== Chaetomium thermophilum PNO1 (Pre-rRNA-processing protein PNO1) [G0S3T2] ==

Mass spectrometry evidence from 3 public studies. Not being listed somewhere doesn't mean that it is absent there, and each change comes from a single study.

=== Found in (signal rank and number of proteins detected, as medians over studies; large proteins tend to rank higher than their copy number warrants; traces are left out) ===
cultured cells [rank 1600 of 5000 (1 study)]

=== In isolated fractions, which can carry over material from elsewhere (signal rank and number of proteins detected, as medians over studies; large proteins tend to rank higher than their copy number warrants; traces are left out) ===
cultured cells, high-molecular-weight SEC fractions [rank 510 of 3000 (1 study)]

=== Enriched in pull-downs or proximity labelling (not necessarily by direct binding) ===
IgG-Sepharose TAP pull-outs from mycelium of Chaetomium thermophilum; Naa15 pull-down vs untagged wild-type control: 2.8× (n=3)